Title: Rattus norvegicus Collagen type IV alpha 2 chain (Col4a2) [F1M6Q3]

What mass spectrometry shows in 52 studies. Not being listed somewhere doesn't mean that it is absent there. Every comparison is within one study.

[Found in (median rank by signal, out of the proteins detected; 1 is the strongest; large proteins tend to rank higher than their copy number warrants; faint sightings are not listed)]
  glomerulus: #130 of 6200 (1 study)
  kidney: #450 of 6200 (4 studies, 270 to 1700)
  trigeminal ganglion: #400 of 4800 (1 study)
  colon: #240 of 1800 (1 study)
  skeletal muscle: #360 of 3400 (1 study)
  biotube graft: #280 of 1600 (1 study)
  submandibular gland: #550 of 4700 (1 study)
  lung: #950 of 7600 (2 studies, 220 to 1700)
  heart: #950 of 4400 (7 studies, 460 to 1600)
  primitive heart tube: #1200 of 7100 (1 study)
  atrial cardiomyocytes: #970 of 4400 (1 study)
  ovary: #790 of 2400 (1 study)
  bone marrow mesenchymal stromal cells: #1600 of 7300 (1 study)
  testis: #1300 of 4400 (2 studies)
  astrocytes: #1200 of 3700 (1 study)
  cardiomyocyte-neuron co-culture: #1000 of 2500 (1 study)
  ependymal cells: #710 of 1100 (1 study)
  urine: #910 of 1900 (1 study)
  heart primordium: #2100 of 7200 (1 study)
  Sertoli cells: #1700 of 4400 (1 study)
  heart left ventricle: #1500 of 3300 (4 studies, 600 to 2200)
  cardiomyocytes: #1600 of 4000 (3 studies, 960 to 1800)
  cerebral cortex: #1600 of 3900 (1 study)
  kidney tubules: #2000 of 5900 (1 study)
  medial amygdala: #1700 of 4500 (1 study)
  brain: #2100 of 5400 (2 studies, 1600 to 2500)
  cochlea: #1300 of 2000 (1 study)
  neurointermediate lobe of pituitary: #2500 of 7400 (2 studies, 1800 to 3200)
  hippocampus: #2700 of 6800 (4 studies, 2400 to 3700)
  cardiac fibroblasts: #1800 of 2800 (1 study)
  R28 cells: #2400 of 4200 (1 study)
  prostate: #2500 of 3900 (1 study)
  liver: #2500 of 3800 (4 studies, 1700 to 3300)
  nucleus accumbens: #3400 of 5900 (2 studies, 2200 to 4700)
  left atrium: #3900 of 5600 (1 study)

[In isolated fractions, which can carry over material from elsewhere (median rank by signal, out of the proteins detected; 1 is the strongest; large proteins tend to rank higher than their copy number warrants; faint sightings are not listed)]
  spleen, extracellular matrix extract: #110 of 480 (1 study)

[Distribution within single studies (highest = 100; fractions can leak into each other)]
  lung 100, kidney 73, skeletal muscle 69, testis 14
  kidney 100, testis 15, brain 14, liver 9
  microvascular fragment spheroids 100, tumor cell spheroids 43, angiotumoroids 32

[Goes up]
  right cerebral cortex of adult rats; MCAO with 14 days reperfusion vs sham: 1.8× (n=4)
  heart tissue of rats; 15 days vs day of myocardial infarction, untreated: 1.8× (n=3)

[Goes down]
  angiotumoroids of primary rat breast tumor cells co-cultured with adipose-derived microvascular fragments in low-attachment culture vs spheroids of rat adipose-derived microvascular fragments grown in low-attachment culture; angiotumoroid (tumor cells plus microvascular fragments) vs microvascular fragment spheroid: 3× (n=4)
  membrane-enriched fraction of rat L6 myoblast cell line differentiated into myotubes; 7-day myotubes vs undifferentiated myoblasts: 1.7× (n=3)
  lung tissue of rats; 3 h after oleic acid vs before treatment: 2.1× (n=3)

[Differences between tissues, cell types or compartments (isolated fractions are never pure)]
  femoral bone tissue of rats; defect callus with scaffold vs contralateral bone, non-diabetic rats, 21 days: 1.5× higher (n=4)
  Rattus norvegicus; kidney vs liver: 10× higher (n=3)
  Rattus norvegicus; tubules vs glomeruli, after ex vivo perifusion: 30× lower (n=3)
  Rattus norvegicus; testis vs kidney: 5.1× lower (n=4)
  Rattus norvegicus; testis vs liver: 1.6× higher (n=3)